Pseudomonas aeruginosa Membrane protein component of ABC phosphate transporter (pstC)

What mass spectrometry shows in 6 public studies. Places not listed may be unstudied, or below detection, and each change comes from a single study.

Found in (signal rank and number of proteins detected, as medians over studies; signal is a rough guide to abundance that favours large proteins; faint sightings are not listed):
- cultured cells (Pseudomonas aeruginosa with Pseudomonas phage WCHPA-P1) | #1100 of 3400 (1 study)
- cultured cells (Pseudomonas aeruginosa with Pseudomonas phage phiKZ) | #1700 of 3300 (1 study)
- cultured cells | #2200 of 3900 (5 studies, 1600 to 2600)